## Small molecules in culture supernatant of a gut Bacteroides isolate (strain D20)

This isolate is an anaerobic Bacteroides strain from the human gut, collected as a reference genome strain. It was grown anaerobically in reinforced clostridial medium and tryptic soy broth, both rich peptone-based broths. The spent supernatant was cleaned up by solid-phase extraction and analysed by LC-MS/MS, and compounds were named by matching fragment spectra to reference libraries.

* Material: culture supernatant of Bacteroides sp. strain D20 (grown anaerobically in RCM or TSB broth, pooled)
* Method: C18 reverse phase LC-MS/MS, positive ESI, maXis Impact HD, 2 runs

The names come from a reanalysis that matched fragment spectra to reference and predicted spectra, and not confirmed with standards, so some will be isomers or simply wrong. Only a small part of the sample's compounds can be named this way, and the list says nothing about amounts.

compound,runs_seen_in
cyclo(Tyr-Pro),1/2
Phe-C6:0,1/2

cyclo(Tyr-Pro) is a cyclic dipeptide (diketopiperazine) that many bacteria release. It can also form from peptides when media are heated. N-hexanoyl phenylalanine is an N-acyl amino acid of the kind gut bacteria can produce.